Gallus gallus Tetratricopeptide repeat protein 27 (TTC27)

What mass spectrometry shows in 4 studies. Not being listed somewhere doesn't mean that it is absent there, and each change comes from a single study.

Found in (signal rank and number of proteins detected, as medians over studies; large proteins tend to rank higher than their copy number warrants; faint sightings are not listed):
- DT40 cells — #1900 of 5100 (2 studies, 1600 to 2200)
- chondrogenic micromass culture — #2200 of 5900 (1 study)
- midbrain — #3600 of 5800 (1 study)

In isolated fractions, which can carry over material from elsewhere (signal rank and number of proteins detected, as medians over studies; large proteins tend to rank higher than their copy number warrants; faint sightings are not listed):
- DT40 cells, chromatin — #1100 of 4200 (1 study)